# VPS26A (VPS26, retromer complex component A) in Canis lupus [A0A5F4DCX6]

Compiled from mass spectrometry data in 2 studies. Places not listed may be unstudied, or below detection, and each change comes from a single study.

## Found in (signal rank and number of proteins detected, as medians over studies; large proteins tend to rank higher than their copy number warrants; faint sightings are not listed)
  endothelial colony-forming cells; rank 1200 of 7200 (1 study)

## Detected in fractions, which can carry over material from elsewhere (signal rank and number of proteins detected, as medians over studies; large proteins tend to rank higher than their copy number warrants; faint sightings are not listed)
  ileum, mucus; rank 700 of 3100 (1 study)
  distal colon, mucus; rank 790 of 3600 (1 study)
  duodenum, mucus; rank 760 of 3300 (1 study)
  proximal colon, mucus; rank 850 of 3200 (1 study)
  cecum, mucus; rank 810 of 2700 (1 study)
  jejunum, mucus; rank 980 of 3500 (1 study)